== Rattus norvegicus Rab24, RAB24, member RAS oncogene family ==

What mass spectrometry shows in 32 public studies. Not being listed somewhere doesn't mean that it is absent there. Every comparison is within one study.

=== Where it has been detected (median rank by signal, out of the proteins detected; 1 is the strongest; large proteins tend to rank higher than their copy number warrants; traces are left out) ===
INS-1E cells	no. 970 of 10000 (1 study)
kidney tubules	no. 1200 of 5900 (1 study)
glomerulus	no. 1800 of 6200 (1 study)
spinal cord	no. 2300 of 6700 (2 studies, 1900 to 2700)
cerebral cortex	no. 1800 of 3900 (1 study)
frontal cortex	no. 2100 of 5800 (2 studies, 1500 to 2800)
Sertoli cells	no. 2100 of 4400 (1 study)
nucleus accumbens	no. 2500 of 5900 (2 studies, 2300 to 2800)
kidney	no. 2800 of 7300 (3 studies, 2400 to 3700)
brain	no. 2600 of 6100 (2 studies, 1600 to 3600)
neurointermediate lobe of pituitary	no. 3000 of 7400 (2 studies, 2800 to 3300)
spermatocytes	no. 2300 of 4300 (1 study)
R28 cells	no. 2300 of 4200 (1 study)
hippocampus	no. 2800 of 5600 (5 studies, 2500 to 3600)
medial amygdala	no. 2500 of 4500 (1 study)
spermatids	no. 2500 of 4200 (1 study)
cultured neuronal cells	no. 3200 of 6300 (1 study)
heart	no. 3400 of 6400 (3 studies, 1800 to 3600)
medial prefrontal cortex	no. 2900 of 4500 (1 study)
NR8383 cells	no. 3400 of 6000 (1 study)
trigeminal ganglion	no. 3200 of 4800 (1 study)
INS-1 cells	no. 3500 of 5000 (1 study)

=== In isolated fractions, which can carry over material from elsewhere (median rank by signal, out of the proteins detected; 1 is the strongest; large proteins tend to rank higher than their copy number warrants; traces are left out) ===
brain, synaptic vesicles	no. 540 of 3200 (1 study)
frontal cortex, synaptosomes	no. 1200 of 6700 (1 study)
INS-1E cells, cytoplasm	no. 1400 of 6800 (1 study)
INS-1E cells, nucleus	no. 1900 of 9300 (1 study)
INS-1E cells, membranes	no. 2100 of 9300 (1 study)

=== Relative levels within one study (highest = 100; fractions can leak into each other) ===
fractions of INS-1E cells: whole 100, cytoplasm 76, nucleus 50, membranes 36

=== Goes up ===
angiotumoroids of primary rat breast tumor cells co-cultured with adipose-derived microvascular fragments in low-attachment culture vs spheroids of rat adipose-derived microvascular fragments grown in low-attachment culture; angiotumoroid (tumor cells plus microvascular fragments) vs microvascular fragment spheroid: 1.9-fold (n=4)

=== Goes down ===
hearts of young Sprague-Dawley rats, males and females pooled; doxorubicin vs saline: 3-fold (n=6)

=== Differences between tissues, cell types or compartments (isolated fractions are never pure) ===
Rattus norvegicus brain; synaptic vesicle fraction vs synaptosome fraction: 2.2-fold lower (n=3)
Rattus norvegicus INS-1E cells; cytoplasm vs total lysate: 1.9-fold lower (n=3)
Rattus norvegicus INS-1E cells; membrane fraction vs total lysate: 3.4-fold lower (n=3)
Rattus norvegicus INS-1E cells; nucleus vs total lysate: 2.1-fold lower (n=3)
Rattus norvegicus; tubules vs glomeruli, after ex vivo perifusion: 2.4-fold higher (n=3)
Rattus norvegicus; lung vs kidney: 2.4-fold lower (n=4)